V5H1C5 Putative mediator of rna polymerase ii transcription subunit 26, Ixodes ricinus

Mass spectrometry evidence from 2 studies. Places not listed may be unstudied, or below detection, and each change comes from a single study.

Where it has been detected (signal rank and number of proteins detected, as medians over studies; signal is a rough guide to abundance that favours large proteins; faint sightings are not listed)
• midgut	rank 100 of 930 (2 studies, 41 to 170)

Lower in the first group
• midgut of adult female Ixodes ricinus ticks; 1 day of feeding vs unfed: 1.9x (n=3)
• midgut of Ixodes ricinus nymphs; blood feeding vs serum feeding: 3.9x (n=3)